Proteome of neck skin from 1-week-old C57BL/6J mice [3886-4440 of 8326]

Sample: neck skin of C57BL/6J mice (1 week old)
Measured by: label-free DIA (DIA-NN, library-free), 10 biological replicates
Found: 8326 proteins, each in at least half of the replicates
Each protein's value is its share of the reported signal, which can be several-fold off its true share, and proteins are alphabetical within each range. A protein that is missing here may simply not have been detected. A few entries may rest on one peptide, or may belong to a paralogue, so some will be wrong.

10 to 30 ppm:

| gene | protein name |
| --- | --- |
| Aaas | Aladin |
| Aamdc | Mth938 domain-containing protein |
| Abca12 | Glucosylceramide transporter ABCA12 |
| Abcc3 | ATP-binding cassette sub-family C member 3 |
| Abhd11 | sn-1-specific diacylglycerol lipase ABHD11 |
| Abi3bp | ABI family member 3-binding protein |
| Abr | Active breakpoint cluster region-related protein |
| Abraxas2 | BRISC complex subunit Abraxas 2 |
| Acox2 | Peroxisomal acyl-coenzyme A oxidase 2 |
| Acsl4 | Long-chain-fatty-acid--CoA ligase 4 |
| Adgrl2 | Adhesion G protein-coupled receptor L2 |
| Adnp | Activity-dependent neuroprotector homeobox protein |
| Aldh1a3 | Retinaldehyde dehydrogenase 3 |
| Amdhd2 | N-acetylglucosamine-6-phosphate deacetylase |
| Anapc5 | Anaphase-promoting complex subunit 5 |
| Ankrd13a | Ankyrin repeat domain-containing protein 13A |
| Ankrd6 | Ankyrin repeat domain-containing protein 6 |
| Anks1a | Ankyrin repeat and SAM domain-containing protein 1A |
| Ano10 | Anoctamin-10 |
| Ano6 | Anoctamin-6 |
| Ap1g2 | AP-1 complex subunit gamma-like 2 |
| Aplp2 | Amyloid beta precursor like protein 2 |
| Appl2 | DCC-interacting protein 13-beta |
| Arfgap1 | ADP-ribosylation factor GTPase-activating protein 1 |
| Arfgef2 | Brefeldin A-inhibited guanine nucleotide-exchange protein 2 |
| Arg2 | Arginase-2, mitochondrial |
| Arhgef2 | Rho guanine nucleotide exchange factor 2 |
| Arid1b | AT-rich interactive domain-containing protein 1B |
| Arid2 | AT-rich interactive domain-containing protein 2 |
| Armc10 | Armadillo repeat-containing protein 10 |
| Armc8 | Armadillo repeat-containing protein 8 |
| Arrb1 | Beta-arrestin-1 |
| Arsa | Arylsulfatase A |
| As3mt | Arsenite methyltransferase |
| Ascc1 | Activating signal cointegrator 1 complex subunit 1 |
| Ascc2 | Activating signal cointegrator 1 complex subunit 2 |
| Atg5 | Autophagy protein 5 |
| Atp1a4 | Sodium/potassium-transporting ATPase subunit alpha-4 |
| Atp6v0c | V-type proton ATPase 16 kDa proteolipid subunit c |
| Atxn2 | Ataxin-2 |
| AU018091 | Expressed sequence AU018091 |
| Aup1 | Lipid droplet-regulating VLDL assembly factor AUP1 |
| B4galt1 | Beta-1,4-galactosyltransferase 1 |
| Baiap2l1 | BAR/IMD domain-containing adapter protein 2-like 1 |
| Bcl2l1 | Bcl-2-like protein 1 |
| Bnip2 | BCL2/adenovirus E1B 19 kDa protein-interacting protein 2 |
| Bop1 | Ribosome biogenesis protein BOP1 |
| Bscl2 | Seipin |
| Cap2 | Adenylyl cyclase-associated protein 2 |
| Capn5 | Calpain-5 |
| Casp1 | Caspase-1 |
| Casp7 | Caspase-7 |
| Cbl | E3 ubiquitin-protein ligase CBL |
| Ccdc121rt1 | Coiled-coil domain-containing 121, retrogene 1 |
| Ccdc22 | Coiled-coil domain-containing protein 22 |
| Ccdc90b | Coiled-coil domain-containing protein 90B, mitochondrial |
| Ccdc93 | Coiled-coil domain-containing protein 93 |
| Cd68 | Macrosialin |
| Cdk2 | Cyclin-dependent kinase 2 |
| Cdk7 | Cyclin-dependent kinase 7 |
| Cdk9 | Cyclin-dependent kinase 9 |
| Cdkn1b | Cyclin-dependent kinase inhibitor 1B |
| Cdkn2aip | CDKN2A-interacting protein |
| Cdkn2aipnl | CDKN2AIP N-terminal-like protein |
| Cebpa | CCAAT/enhancer-binding protein alpha |
| Celsr1 | Cadherin EGF LAG seven-pass G-type receptor 1 |
| Cenpw | Centromere protein W |
| Cetn1 | Centrin-1 |
| Cgn | Cingulin |
| Chchd4 | Mitochondrial intermembrane space import and assembly protein 40 |
| Chi3l1 | Chitinase-3-like protein 1 |
| Ciao1 | Probable cytosolic iron-sulfur protein assembly protein CIAO1 |
| Clasp2 | CLIP-associating protein 2 |
| Clcn4 | H(+)/Cl(-) exchange transporter 4 |
| Clip2 | CAP-Gly domain-containing linker protein 2 |
| Cma1 | Chymase |
| Cnnm3 | Metal transporter CNNM3 |
| Cnot10 | CCR4-NOT transcription complex subunit 10 |
| Cnot2 | CCR4-NOT transcription complex subunit 2 |
| Cobl | Protein cordon-bleu |
| Coch | Cochlin |
| Col11a1 | Collagen alpha-1(XI) chain |
| Colec12 | Collectin-12 |
| Commd10 | COMM domain-containing protein 10 |
| Cpsf4 | Cleavage and polyadenylation specificity factor subunit 4 |
| Creld1 | Protein disulfide isomerase Creld1 |
| Crlf3 | Cytokine receptor-like factor 3 |
| Cryzl1 | Quinone oxidoreductase-like protein 1 |
| Csnk1g3 | Casein kinase I isoform gamma-3 |
| Ctcf | Transcriptional repressor CTCF |
| Ctnnbip1 | Beta-catenin-interacting protein 1 |
| Ctr9 | RNA polymerase-associated protein CTR9 homolog |
| Ctsk | Cathepsin K |
| Cttnbp2nl | CTTNBP2 N-terminal-like protein |
| Cutc | Copper homeostasis protein cutC homolog |
| Cwf19l1 | CWF19-like protein 1 |
| Cyp2b10 | Cytochrome P450 2B10 |
| Cyp2c65 | Cytochrome P450, family 2, subfamily c, polypeptide 65 |
| Cyp2g1 | Cytochrome P450 |
| Dap3 | Small ribosomal subunit protein mS29 |
| Dcun1d5 | DCN1-like protein 5 |
| Ddx27 | Probable ATP-dependent RNA helicase DDX27 |
| Ddx3y | ATP-dependent RNA helicase DDX3Y |
| Degs1 | Sphingolipid delta(4)-desaturase DES1 |
| Dennd4c | DENN domain-containing protein 4C |
| Dguok | Deoxyguanosine kinase, mitochondrial |
| Dhodh | Dihydroorotate dehydrogenase (quinone), mitochondrial |
| Dip2b | Disco-interacting protein 2 homolog B |
| Dnah17 | Dynein axonemal heavy chain 17 |
| Dnajb2 | DnaJ homolog subfamily B member 2 |
| Dnajc24 | DnaJ homolog subfamily C member 24 |
| Dpp7 | Dipeptidyl peptidase 2 |
| Dtna | Dystrobrevin alpha |
| Dtx2 | Probable E3 ubiquitin-protein ligase DTX2 |
| Dus3l | tRNA-dihydrouridine(47) synthase [NAD(P)(+)]-like |
| Dusp22 | Dual specificity protein phosphatase 22 |
| Dusp23 | Dual specificity protein phosphatase 23 |
| Dysf | Dysferlin |
| Edc3 | Enhancer of mRNA-decapping protein 3 |
| Efemp2 | EGF-containing fibulin-like extracellular matrix protein 2 |
| Efnb1 | Ephrin-B1 |
| Eipr1 | EARP and GARP complex-interacting protein 1 |
| Emg1 | Ribosomal RNA small subunit methyltransferase NEP1 |
| Eml5 | Echinoderm microtubule-associated protein-like 5 |
| Emp3 | Epithelial membrane protein 3 |
| Endog | Endonuclease G, mitochondrial |
| Entpd2 | Ectonucleoside triphosphate diphosphohydrolase 2 |
| Epn2 | Epsin-2 |
| Exoc5 | Exocyst complex component 5 |
| Exosc2 | Exosome complex component RRP4 |
| Exosc5 | Exosome complex component RRP46 |
| Fam50a | Protein FAM50A |
| Far1 | Fatty acyl-CoA reductase 1 |
| Fcgbp | Fc fragment of IgG-binding protein |
| Fcgr2 | Low affinity immunoglobulin gamma Fc region receptor II |
| Fcsk | L-fucose kinase |
| Fdx1 | Adrenodoxin, mitochondrial |
| Fhod3 | FH1/FH2 domain-containing protein 3 |
| Fitm2 | Acyl-coenzyme A diphosphatase FITM2 |
| Flt3 | Receptor-type tyrosine-protein kinase FLT3 |
| Fmo2 | Dimethylaniline monooxygenase [N-oxide-forming] 2 |
| Fnbp1 | Formin-binding protein 1 |
| Fndc3b | Fibronectin type III domain-containing protein 3B |
| Fntb | Protein farnesyltransferase subunit beta |
| Foxk1 | Forkhead box protein K1 |
| Frmd6 | FERM domain-containing protein 6 |
| Frzb | Secreted frizzled-related protein 3 |
| Fut11 | GDP-fucose protein O-fucosyltransferase 4 |
| Fxyd1 | Phospholemman |
| Fyco1 | FYVE and coiled-coil domain-containing protein 1 |
| Fyn | Tyrosine-protein kinase Fyn |
| Fzd1 | Frizzled-1 |
| Gal3st2 | Galactose-3-O-sulfotransferase 2 |
| Galt | Galactose-1-phosphate uridylyltransferase |
| Gan | Gigaxonin |
| Gbe1 | 1,4-alpha-glucan-branching enzyme |
| Ggps1 | Geranylgeranyl pyrophosphate synthase |
| Git2 | ARF GTPase-activating protein GIT2 |
| Gla | Alpha-galactosidase A |
| Gmds | GDP-mannose 4,6 dehydratase |
| Gnl3 | Guanine nucleotide-binding protein-like 3 |
| Gnpnat1 | Glucosamine 6-phosphate N-acetyltransferase |
| Golga3 | Golgin subfamily A member 3 |
| Golga5 | Golgin subfamily A member 5 |
| Golgb1 | Golgi autoantigen, golgin subfamily b, macrogolgin 1 |
| Golim4 | Golgi integral membrane protein 4 |
| Golph3 | Golgi phosphoprotein 3 |
| Gpaa1 | GPI-anchor transamidase component GPAA1 |
| Gpat3 | Glycerol-3-phosphate acyltransferase 3 |
| Grhl1 | Grainyhead-like protein 1 homolog |
| Gstm4 | Glutathione S-transferase Mu 4 |
| Gstt3 | Glutathione S-transferase theta-3 |
| Gtf2a2 | Transcription initiation factor IIA subunit 2 |
| Gtf2f1 | General transcription factor IIF subunit 1 |
| H2-Ab1 | H-2 class II histocompatibility antigen, A-D beta chain |
| Hars2 | Histidine--tRNA ligase, mitochondrial |
| Hddc2 | 5'-deoxynucleotidase HDDC2 |
| Heatr1 | HEAT repeat-containing protein 1 |
| Hebp1 | Heme-binding protein 1 |
| Hectd3 | E3 ubiquitin-protein ligase HECTD3 |
| Hells | Lymphocyte-specific helicase |
| Herc2 | E3 ubiquitin-protein ligase HERC2 |
| Hgsnat | Heparan-alpha-glucosaminide N-acetyltransferase |
| Hikeshi | Protein Hikeshi |
| Hmcn1 | Hemicentin-1 |
| Hmgcr | 3-hydroxy-3-methylglutaryl-coenzyme A reductase |
| Hsd17b14 | L-fucose dehydrogenase |
| Hspb7 | Heat shock protein beta-7 |
| Ifitm2 | Interferon-induced transmembrane protein 2 |
| Igf2bp2 | Insulin-like growth factor 2 mRNA-binding protein 2 |
| Igfbp4 | Insulin-like growth factor-binding protein 4 |
| Ighv10-3 | Immunoglobulin heavy variable V10-3 |
| Ighv6-3 | Immunoglobulin heavy variable 6-3 |
| Igkv4-61 | Immunoglobulin kappa chain variable 4-61 |
| Iglv1 | Immunoglobulin lambda variable 1 |
| Il36rn | Interleukin-36 receptor antagonist protein |
| Imp3 | U3 small nucleolar ribonucleoprotein protein IMP3 |
| Inhca | Inhibitor of carbonic anhydrase |
| Ints11 | Integrator complex subunit 11 |
| IntS13 | Integrator complex subunit 13 |
| Ints4 | Integrator complex subunit 4 |
| Ipo11 | Importin-11 |
| Iqgap2 | Ras GTPase-activating-like protein IQGAP2 |
| Irf2bp1 | Interferon regulatory factor 2-binding protein 1 |
| Iscu | Iron-sulfur cluster assembly enzyme ISCU |
| Itih4 | Inter alpha-trypsin inhibitor, heavy chain 4 |
| Itsn1 | Intersectin-1 |
| Jmy | Junction-mediating and -regulatory protein |
| Junb | Transcription factor JunB |
| Kcp | Kielin/chordin-like protein |
| Kct2 | Keratinocyte-associated transmembrane protein 2 |
| Kgd4 | Alpha-ketoglutarate dehydrogenase component 4 |
| Kif21a | Kinesin-like protein KIF21A |
| Kti12 | Protein KTI12 homolog |
| L1cam | Neural cell adhesion molecule L1 |
| Lactb | Serine beta-lactamase-like protein LACTB, mitochondrial |
| Lage3 | EKC/KEOPS complex subunit Lage3 |
| Larp4 | La-related protein 4 |
| Larp4b | La-related protein 4B |
| Ldlrap1 | Low density lipoprotein receptor adapter protein 1 |
| Lemd3 | Inner nuclear membrane protein Man1 |
| Lipa | Lysosomal acid lipase/cholesteryl ester hydrolase |
| Litaf | Lipopolysaccharide-induced tumor necrosis factor-alpha factor homolog |
| Llgl2 | LLGL scribble cell polarity complex component 2 |
| Lrp1b | Low-density lipoprotein receptor-related protein 1B |
| Lrrc57 | Leucine-rich repeat-containing protein 57 |
| Lsg1 | Large subunit GTPase 1 homolog |
| Lsm12 | Protein LSM12 |
| Lsm14b | Protein LSM14 homolog B |
| Ltc4s | Leukotriene C4 synthase |
| Lyar | Cell growth-regulating nucleolar protein |
| Maea | E3 ubiquitin-protein transferase MAEA |
| Maged2 | MAGE family member D2 |
| Magee2 | MAGE family member E2 |
| Man2b2 | Epididymis-specific alpha-mannosidase |
| Map1s | Microtubule-associated protein 1S |
| Map2k6 | Dual specificity mitogen-activated protein kinase kinase 6 |
| Mapk9 | Mitogen-activated protein kinase 9 |
| Marchf5 | E3 ubiquitin-protein ligase MARCHF5 |
| Marveld1 | MARVEL domain-containing protein 1 |
| Mavs | Mitochondrial antiviral-signaling protein |
| Mbnl3 | Muscleblind-like protein 3 |
| Mcm3ap | Germinal-center associated nuclear protein |
| Mcmbp | Mini-chromosome maintenance complex-binding protein |
| Mdn1 | Midasin |
| Mettl3 | N(6)-adenosine-methyltransferase catalytic subunit METTL3 |
| Mgat5 | Alpha-1,6-mannosylglycoprotein 6-beta-N-acetylglucosaminyltransferase A |
| Mif4gd | MIF4G domain-containing protein |
| Mindy1 | Ubiquitin carboxyl-terminal hydrolase MINDY-1 |
| Mindy3 | Ubiquitin carboxyl-terminal hydrolase MINDY-3 |
| Mlf2 | Myeloid leukemia factor 2 |
| Mov10 | Putative helicase MOV-10 |
| Mpp7 | MAGUK p55 subfamily member 7 |
| Mrpl13 | Large ribosomal subunit protein uL13m |
| Mrpl14 | Large ribosomal subunit protein uL14m |
| Mrpl18 | Large ribosomal subunit protein uL18m |
| Mrpl22 | Large ribosomal subunit protein uL22m |
| Mrpl23 | Large ribosomal subunit protein uL23m |
| Mrpl39 | Large ribosomal subunit protein mL39 |
| Mrpl40 | Large ribosomal subunit protein mL40 |
| Mrpl41 | Large ribosomal subunit protein mL41 |
| Mrpl44 | Large ribosomal subunit protein mL44 |
| Mrpl49 | Large ribosomal subunit protein mL49 |
| Mrps26 | Small ribosomal subunit protein mS26 |
| Mrps30 | Large ribosomal subunit protein mL65 |
| Mt1 | Metallothionein-1 |
| Mt4 | Metallothionein-4 |
| Mtmr3 | Phosphatidylinositol-3,5-bisphosphate 3-phosphatase MTMR3 |
| Mtmr9 | Myotubularin-related protein 9 |
| Mtnd5 | NADH-ubiquinone oxidoreductase chain 5 |
| Mttp | Microsomal triglyceride transfer protein large subunit |
| Myd88 | Myeloid differentiation primary response protein MyD88 |
| Myo9b | Unconventional myosin-IXb |
| Naa20 | N-alpha-acetyltransferase 20 |
| Nbas | Neuroblastoma-amplified sequence |
| Ncaph | Condensin complex subunit 2 |
| Ncaph2 | Condensin-2 complex subunit H2 |
| Ncdn | Neurochondrin |
| Nde1 | Nuclear distribution protein nudE homolog 1 |
| Ndufaf1 | Complex I intermediate-associated protein 30, mitochondrial |
| Ndufaf2 | NADH dehydrogenase [ubiquinone] 1 alpha subcomplex assembly factor 2 |
| Nefl | Neurofilament light polypeptide |
| Nefm | Neurofilament medium polypeptide |
| Nek9 | Serine/threonine-protein kinase Nek9 |
| Nelfcd | Negative elongation factor D |
| Nexn | Nexilin |
| Nfia | Nuclear factor 1 A-type |
| Nfic | Nuclear factor 1 C-type |
| Nfs1 | Cysteine desulfurase |
| Nfyb | Nuclear transcription factor Y subunit beta |
| Nhlrc3 | NHL repeat-containing protein 3 |
| Nifk | MKI67 FHA domain-interacting nucleolar phosphoprotein |
| Nipsnap3b | Protein NipSnap homolog 3B |
| Nisch | Nischarin |
| Nme3 | Nucleoside diphosphate kinase 3 |
| Noc3l | Nucleolar complex protein 3 homolog |
| Nol11 | Nucleolar protein 11 |
| Nosip | Nitric oxide synthase-interacting protein |
| Npr2 | Atrial natriuretic peptide receptor 2 |
| Nqo2 | Ribosyldihydronicotinamide dehydrogenase [quinone] |
| Nr3c1 | Glucocorticoid receptor |
| Nrp2 | Neuropilin-2 |
| Nsa2 | Ribosome biogenesis protein NSA2 homolog |
| Ntan1 | Protein N-terminal asparagine amidohydrolase |
| Nudt19 | Acyl-coenzyme A diphosphatase NUDT19 |
| Nudt9 | ADP-ribose pyrophosphatase, mitochondrial |
| Nup88 | Nuclear pore complex protein Nup88 |
| Ogdhl | Oxoglutarate dehydrogenase (succinyl-transferring) |
| Opa3 | Optic atrophy 3 protein homolog |
| Os9 | Protein OS-9 |
| Osbpl3 | Oxysterol-binding protein-related protein 3 |
| P3h3 | Prolyl 3-hydroxylase 3 |
| Pacs1 | Phosphofurin acidic cluster sorting protein 1 |
| Paf1 | RNA polymerase II-associated factor 1 homolog |
| Pak1 | Serine/threonine-protein kinase PAK 1 |
| Pak1ip1 | p21-activated protein kinase-interacting protein 1 |
| Pak4 | Serine/threonine-protein kinase PAK 4 |
| Pax7 | Paired box protein Pax-7 |
| Pbk | Lymphokine-activated killer T-cell-originated protein kinase |
| Pbxip1 | Pre-B-cell leukemia transcription factor-interacting protein 1 |
| Pcm1 | Pericentriolar material 1 protein |
| Pdcl | Phosducin-like protein |
| Pde6d | Retinal rod rhodopsin-sensitive cGMP 3',5'-cyclic phosphodiesterase subunit delta |
| Pdk1 | [Pyruvate dehydrogenase (acetyl-transferring)] kinase isozyme 1, mitochondrial |
| Pelo | Protein pelota homolog |
| Pex5 | Peroxisomal targeting signal 1 receptor |
| Pgap2 | Acyltransferase PGAP2 |
| Phactr4 | Phosphatase and actin regulator 4 |
| Phax | Phosphorylated adapter RNA export protein |
| Phf2 | Lysine-specific demethylase PHF2 |
| Phldb1 | Pleckstrin homology-like domain family B member 1 |
| Pi4k2a | Phosphatidylinositol 4-kinase type 2-alpha |
| Pigu | GPI-anchor transamidase component PIGU |
| Pigx | GPI alpha-1,4-mannosyltransferase I, stabilizing subunit |
| Pik3r4 | Phosphoinositide 3-kinase regulatory subunit 4 |
| Pin1rt1 | Peptidyl-prolyl cis-trans isomerase |
| Pip4k2b | Phosphatidylinositol 5-phosphate 4-kinase type-2 beta |
| Pisd | Phosphatidylserine decarboxylase proenzyme, mitochondrial |
| Pla2g15 | Lysosomal phospholipase A and acyltransferase |
| Plcg1 | 1-phosphatidylinositol 4,5-bisphosphate phosphodiesterase gamma-1 |
| Plekho2 | Pleckstrin homology domain-containing family O member 2 |
| Pml | Protein PML |
| Pnpo | Pyridoxine-5'-phosphate oxidase |
| Podn | Podocan |
| Pofut1 | GDP-fucose protein O-fucosyltransferase 1 |
| Poglut1 | Protein O-glucosyltransferase 1 |
| Pole3 | DNA polymerase epsilon subunit 3 |
| Ppcs | Phosphopantothenate--cysteine ligase |
| Ppm1f | Protein phosphatase 1F |
| Ppp1r10 | Serine/threonine-protein phosphatase 1 regulatory subunit 10 |
| Ppp1r12c | Protein phosphatase 1 regulatory subunit 12C |
| Ppp1r13b | Apoptosis-stimulating of p53 protein 1 |
| Ppp1r14a | Protein phosphatase 1 regulatory subunit 14A |
| Ppp1r8 | Nuclear inhibitor of protein phosphatase 1 |
| Ppp2cb | Serine/threonine-protein phosphatase 2A catalytic subunit beta isoform |
| Ppp3cb | Serine/threonine-protein phosphatase 2B catalytic subunit beta isoform |
| Ppwd1 | Peptidylprolyl isomerase domain and WD repeat-containing protein 1 |
| Prdm11 | PR domain-containing protein 11 |
| Prim2 | DNA primase large subunit |
| Prkca | Protein kinase C alpha type |
| Prkcb | Protein kinase C beta type |
| Procr | Endothelial protein C receptor |
| Prpsap2 | Phosphoribosyl pyrophosphate synthase-associated protein 2 |
| Prrt3 | Proline-rich transmembrane protein 3 |
| Psme3ip1 | PSME3-interacting protein |
| Pus10 | tRNA pseudouridine synthase Pus10 |
| Pwp1 | Periodic tryptophan protein 1 homolog |
| Pwp2 | Periodic tryptophan protein 2 homolog |
| Rab11fip5 | Rab11 family-interacting protein 5 |
| Rab38 | Ras-related protein Rab-38 |
| Rab3gap1 | Rab3 GTPase-activating protein catalytic subunit |
| Rab4b | Ras-related protein Rab-4B |
| Rabep2 | Rab GTPase-binding effector protein 2 |
| Rabgef1 | Rab5 GDP/GTP exchange factor |
| Rabggtb | Geranylgeranyl transferase type-2 subunit beta |
| Rac2 | Ras-related C3 botulinum toxin substrate 2 |
| Rae1 | mRNA export factor |
| Ralgapb | Ral GTPase-activating protein subunit beta |
| Ramac | RNA guanine-N7 methyltransferase activating subunit |
| Ranbp10 | Ran-binding protein 10 |
| Raph1 | Ras association (RalGDS/AF-6) and pleckstrin homology domains 1 |
| Rars2 | Probable arginine--tRNA ligase, mitochondrial |
| Rbfox2 | RNA binding protein fox-1 homolog 2 |
| Rbm26 | RNA-binding protein 26 |
| Rbm28 | RNA-binding protein 28 |
| Rcl1 | RNA 3'-terminal phosphate cyclase-like protein |
| Reln | Reelin |
| Reps1 | RalBP1-associated Eps domain-containing protein 1 |
| Rfc3 | Replication factor C subunit 3 |
| Rhbg | Ammonium transporter Rh type B |
| Rhod | Rho-related GTP-binding protein RhoD |
| Rhot2 | Mitochondrial Rho GTPase 2 |
| Ripk1 | Receptor-interacting serine/threonine-protein kinase 1 |
| Rmdn3 | Regulator of microtubule dynamics protein 3 |
| Rnaseh2a | Ribonuclease H2 subunit A |
| Rnaseh2b | Ribonuclease H2 subunit B |
| Rnf114 | E3 ubiquitin-protein ligase RNF114 |
| Rnf181 | E3 ubiquitin-protein ligase RNF181 |
| Rnf40 | E3 ubiquitin-protein ligase BRE1B |
| Rpl32-ps | Putative large ribosomal subunit protein eL32' |
| Rpp38 | Ribonuclease P protein subunit p38 |
| Rps6ka4 | Ribosomal protein S6 kinase alpha-4 |
| Rps6kb2 | Ribosomal protein S6 kinase beta-2 |
| Rrm2 | Ribonucleoside-diphosphate reductase subunit M2 |
| S100a1 | Protein S100-A1 |
| Saal1 | Protein SAAL1 |
| Safb2 | Scaffold attachment factor B2 |
| Sap30bp | SAP30-binding protein |
| Sarg | Specifically androgen-regulated gene protein |
| Sc5d | Lathosterol oxidase |
| Scrn2 | Secernin-2 |
| Scyl1 | N-terminal kinase-like protein |
| Sdc4 | Syndecan-4 |
| Sdf2l1 | Stromal cell-derived factor 2-like protein 1 |
| Sel1l | Protein sel-1 homolog 1 |
| Sema7a | Semaphorin-7A |
| Septin4 | Septin-4 |
| Serhl | Serine hydrolase-like protein |
| Serinc5 | Serine incorporator 5 |
| Serpina3b | Serine protease inhibitor A3B |
| Serpinb6d | OTTMUSG00000000712 protein |
| Setd7 | Histone-lysine N-methyltransferase SETD7 |
| Sfrp1 | Secreted frizzled-related protein 1 |
| Sh3kbp1 | SH3 domain-containing kinase-binding protein 1 |
| Sik3 | Serine/threonine-protein kinase SIK3 |
| Slc11a2 | Natural resistance-associated macrophage protein 2 |
| Slc12a9 | Solute carrier family 12 member 9 |
| Slc16a7 | Monocarboxylate transporter 2 |
| Slc35b1 | Solute carrier family 35 member B1 |
| Slc35b2 | Adenosine 3'-phospho 5'-phosphosulfate transporter 1 |
| Slc35f6 | Solute carrier family 35 member F6 |
| Slc36a4 | Neutral amino acid uniporter 4 |
| Slc39a6 | Zinc transporter ZIP6 |
| Slc40a1 | Ferroportin |
| Slc7a10 | Asc-type amino acid transporter 1 |
| Smad1 | Mothers against decapentaplegic homolog 1 |
| Smarca2 | SWI/SNF-related matrix-associated actin-dependent regulator of chromatin subfamily A member 2 |
| Smim20 | Small integral membrane protein 20 |
| Smndc1 | Survival of motor neuron-related-splicing factor 30 |
| Smpdl3a | Cyclic GMP-AMP phosphodiesterase SMPDL3A |
| Smyd1 | Histone-lysine N-methyltransferase Smyd1 |
| Snx17 | Sorting nexin-17 |
| Sowahc | Ankyrin repeat domain-containing protein SOWAHC |
| Spart | Spartin |
| Sqle | Squalene monooxygenase |
| Srpk2 | SRSF protein kinase 2 |
| Ssh3 | Protein phosphatase Slingshot homolog 3 |
| Sspn | Sarcospan |
| Stam | Signal transducing adapter molecule 1 |
| Stam2 | Signal transducing adapter molecule 2 |
| Stambp | STAM-binding protein |
| Stau1 | Double-stranded RNA-binding protein Staufen homolog 1 |
| Stfa2 | Stefin-2 |
| Stk3 | Serine/threonine-protein kinase 3 |
| Stn1 | CST complex subunit STN1 |
| Stx5 | Syntaxin-5 |
| Sugp2 | SURP and G-patch domain-containing protein 2 |
| Sulf1 | Extracellular sulfatase Sulf-1 |
| Sumo3 | Small ubiquitin-related modifier 3 |
| Suox | Sulfite oxidase, mitochondrial |
| Syngap1 | Ras/Rap GTPase-activating protein SynGAP |
| Synj2bp | Synaptojanin-2-binding protein |
| Synpo2l | Synaptopodin 2-like protein |
| Tab1 | TGF-beta-activated kinase 1 and MAP3K7-binding protein 1 |
| Tagln3 | Transgelin-3 |
| Tamm41 | Phosphatidate cytidylyltransferase, mitochondrial |
| Tanc1 | Protein TANC1 |
| Tango2 | Transport and Golgi organization 2 homolog |
| Taok3 | Serine/threonine-protein kinase TAO3 |
| Tbc1d10b | TBC1 domain family member 10B |
| Tbcc | Tubulin-specific chaperone C |
| Tbce | Tubulin-specific chaperone E |
| Tbl3 | Transducin beta-like protein 3 |
| Tdg | G/T mismatch-specific thymine DNA glycosylase |
| Tex10 | Testis-expressed protein 10 |
| Tgm6 | Transglutaminase 6 |
| Them4 | Acyl-coenzyme A thioesterase THEM4 |
| Thnsl2 | Threonine synthase-like 2 |
| Thyn1 | Thymocyte nuclear protein 1 |
| Timm23 | Mitochondrial import inner membrane translocase subunit Tim23 |
| Tmed1 | Transmembrane emp24 domain-containing protein 1 |
| Tmem106b | Transmembrane protein 106B |
| Tmem123 | Porimin |
| Tmem205 | Transmembrane protein 205 |
| Tmem263 | Transmembrane protein 263 |
| Tmem41b | Transmembrane protein 41B |
| Tmem87a | Transmembrane protein 87A |
| Tmprss11e | Transmembrane protease serine 11E |
| Tmtc3 | Protein O-mannosyl-transferase TMTC3 |
| Tnfaip8 | Tumor necrosis factor alpha-induced protein 8 |
| Tnmd | Tenomodulin |
| Toe1 | Target of EGR1 protein 1 |
| Tor1aip2 | Torsin-1A-interacting protein 2 |
| Tpbg | Trophoblast glycoprotein |
| Tpmt | Thiopurine S-methyltransferase |
| Tprg1l | Tumor protein p63-regulated gene 1-like protein |
| Tpsb2 | Tryptase beta-2 |
| Tpx2 | Targeting protein for Xklp2 |
| Tradd | Tumor necrosis factor receptor type 1-associated DEATH domain protein |
| Trafd1 | TRAF-type zinc finger domain-containing protein 1 |
| Trappc12 | Trafficking protein particle complex subunit 12 |
| Trappc2l | Trafficking protein particle complex subunit 2-like protein |
| Trappc8 | Trafficking protein particle complex 8 |
| Trarg1 | Trafficking regulator of GLUT4 1 |
| Trio | Triple functional domain protein |
| Trip4 | Activating signal cointegrator 1 |
| Trpc4 | Short transient receptor potential channel 4 |
| Trrap | Transformation/transcription domain-associated protein |
| Tsen34 | tRNA-splicing endonuclease subunit Sen34 |
| Tspo | Translocator protein |
| Tusc3 | Dolichyl-diphosphooligosaccharide--protein glycosyltransferase subunit TUSC3 |
| Txn2 | Thioredoxin, mitochondrial |
| Tyms | Thymidylate synthase |
| Uaca | Uveal autoantigen with coiled-coil domains and ankyrin repeats |
| Uba5 | Ubiquitin-like modifier-activating enzyme 5 |
| Ube2g1 | Ubiquitin-conjugating enzyme E2 G1 |
| Ube2v1 | Ubiquitin-conjugating enzyme E2 variant 1 |
| Ube4a | Ubiquitin conjugation factor E4 A |
| Ubr7 | Putative E3 ubiquitin-protein ligase UBR7 |
| Ubtd2 | Ubiquitin domain-containing protein 2 |
| Ufsp2 | Ufm1-specific protease 2 |
| Upf2 | Regulator of nonsense transcripts 2 |
| Uqcr11 | Cytochrome b-c1 complex subunit 10 |
| Urm1 | Ubiquitin-related modifier 1 |
| Use1 | Vesicle transport protein USE1 |
| Usf1 | Upstream stimulatory factor 1 |
| Usp8 | Ubiquitin carboxyl-terminal hydrolase 8 |
| Vac14 | Protein VAC14 homolog |
| Vdr | Vitamin D3 receptor |
| Vmn1r68 | Vomeronasal type-1 receptor |
| Vps11 | Vacuolar protein sorting-associated protein 11 homolog |
| Vps26c | Vacuolar protein sorting-associated protein 26C |
| Vps35l | VPS35 endosomal protein-sorting factor-like |
| Vps51 | Vacuolar protein sorting-associated protein 51 homolog |
| Vps52 | Vacuolar protein sorting-associated protein 52 homolog |
| Vti1a | Vesicle transport through interaction with t-SNAREs homolog 1A |
| Washc1 | WASH complex subunit 1 |
| Washc4 | WASH complex subunit 4 |
| Washc5 | WASH complex subunit 5 |
| Wdhd1 | WD repeat and HMG-box DNA-binding protein 1 |
| Wdr11 | WD repeat-containing protein 11 |
| Wdr33 | pre-mRNA 3' end processing protein WDR33 |
| Wdr36 | WD repeat domain 36 |
| Wdr70 | WD repeat-containing protein 70 |
| Wtap | Pre-mRNA-splicing regulator WTAP |
| Yipf3 | Protein YIPF3 |
| Yod1 | Ubiquitin thioesterase OTU1 |
| Ythdc1 | YTH domain-containing protein 1 |
| Zc2hc1a | Zinc finger C2HC domain-containing protein 1A |
| Zc3h11a | Zinc finger CCCH domain-containing protein 11A |
| Zc3h4 | Zinc finger CCCH domain-containing protein 4 |
| Zdhhc13 | Palmitoyltransferase ZDHHC13 |
| Zkscan1 | Zinc finger protein with KRAB and SCAN domains 1 |
| Zmiz1 | Zinc finger MIZ domain-containing protein 1 |
| Zw10 | Centromere/kinetochore protein zw10 homolog |